Title: Putative hemin receptor (BT_0316), Bacteroides thetaiotaomicron [Q8AAZ6]

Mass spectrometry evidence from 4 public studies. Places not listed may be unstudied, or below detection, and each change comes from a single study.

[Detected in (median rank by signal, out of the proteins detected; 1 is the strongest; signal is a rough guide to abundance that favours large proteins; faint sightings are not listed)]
cultured cells — #400 of 2000 (2 studies, 160 to 630)

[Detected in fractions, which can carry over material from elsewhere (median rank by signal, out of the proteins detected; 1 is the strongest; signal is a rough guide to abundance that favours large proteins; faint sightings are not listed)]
cultured cells, outer membrane vesicles — #39 of 760 (1 study)
cultured cells, membranes — #150 of 3200 (1 study)

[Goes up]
egg-white protein vs glucose as sole carbon source, in Bacteroides thetaiotaomicron VPI-5482 cultures in minimal medium: 1.8-fold (n=3)
bamH deletion vs wild type, in total membrane fraction of Bacteroides thetaiotaomicron VPI-5482 cultured anaerobically in rich medium: 1.5-fold (n=3)
glucose-6-phosphate dehydrogenase (BT1221) deletion vs wild type, in outer membrane vesicles from cultures of Bacteroides thetaiotaomicron VPI-5482: 1.5-fold (n=5)

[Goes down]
rokA (glucokinase) deletion vs wild type, in whole cells of Bacteroides thetaiotaomicron VPI-5482: 1.6-fold (n=5)
rokA deletion in ppGpp0 background vs ppGpp0 alone, in whole cells of Bacteroides thetaiotaomicron VPI-5482: 2.2-fold (n=6)